CHLRE_03g172850v5 Cysteine synthase, Chlamydomonas reinhardtii

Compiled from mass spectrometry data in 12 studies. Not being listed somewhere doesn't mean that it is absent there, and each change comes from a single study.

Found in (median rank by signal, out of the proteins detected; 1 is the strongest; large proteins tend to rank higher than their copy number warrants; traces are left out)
  cultured cells | #1100 of 2600 (11 studies, middle half 800 to 1200)

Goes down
  very low CO2 (24 h) vs high CO2, in wild type — Chlamydomonas reinhardtii CC-4349 cells grown photoautotrophically — 1.8× (n=6)

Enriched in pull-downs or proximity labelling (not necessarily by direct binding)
  uL5c-HA pull-down vs untagged control, both after 15 min at 40 °C — anti-HA pull-downs of plastid ribosomes (uL5c-HA) from Chlamydomonas reinhardtii CC-1690 cells vs anti-HA pull-downs from Chlamydomonas reinhardtii CC-1690 cells without HA-tagged protein — quantified only in L5-HA 15 min heat (n=3)
  uL5c-HA pull-down vs untagged control, both after 180 min at 40 °C — anti-HA pull-downs of plastid ribosomes (uL5c-HA) from Chlamydomonas reinhardtii CC-1690 cells vs anti-HA pull-downs from Chlamydomonas reinhardtii CC-1690 cells without HA-tagged protein — quantified only in L5-HA 180 min heat (n=3)